Drosophila melanogaster Tbce – Tubulin-specific chaperone E

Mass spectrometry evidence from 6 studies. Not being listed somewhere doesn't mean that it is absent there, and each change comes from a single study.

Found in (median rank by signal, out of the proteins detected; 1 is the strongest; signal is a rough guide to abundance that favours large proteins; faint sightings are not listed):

- preblastoderm embryo extract; rank 1000 of 2500 (1 study)
- S2R+ cells; rank 1700 of 4200 (1 study)
- testis; rank 3200 of 5700 (1 study)

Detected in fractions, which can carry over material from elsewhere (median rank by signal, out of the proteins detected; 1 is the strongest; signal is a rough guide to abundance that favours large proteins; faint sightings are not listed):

- L2-4 cells, cytoplasm; rank 970 of 3300 (1 study)

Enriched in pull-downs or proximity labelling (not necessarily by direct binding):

- detour:GFP pull-down vs GFP alone, in anti-GFP pull-downs from Drosophila S2 cells vs anti-GFP pull-downs from Drosophila S2 cells expressing GFP: quantified only in detour:GFP (n=3)
- MIM-Emerald pull-down vs yw control pull-down, in anti-GFP pull-downs from salivary glands of third instar Drosophila melanogaster larvae: quantified only in MIM-Emerald (n=4)